# SAOUHSC_01857 (FtsK domain-containing protein) in Staphylococcus aureus [Q2FXI9]

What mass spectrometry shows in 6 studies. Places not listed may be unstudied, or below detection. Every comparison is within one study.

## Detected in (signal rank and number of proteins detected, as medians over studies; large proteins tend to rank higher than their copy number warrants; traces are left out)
- cultured cells	rank 500 of 1500 (5 studies, 400 to 670)

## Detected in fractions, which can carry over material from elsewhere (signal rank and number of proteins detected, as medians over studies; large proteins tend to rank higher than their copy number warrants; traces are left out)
- cultured cells, cell surface	rank 190 of 750 (1 study)

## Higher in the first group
- Staphylococcus aureus USA300 JE2 strains grown in Mueller-Hinton broth | monensin-resistant mutant 3 vs susceptible parent strain | 1.3-fold (n=2)

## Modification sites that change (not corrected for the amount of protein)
- S1259 phosphorylation (Q2FXI9): Staphylococcus aureus NCTC 8325 cells | acidic pH 5.5 vs pH 7.4, wild type | 1.9-fold higher (n=4)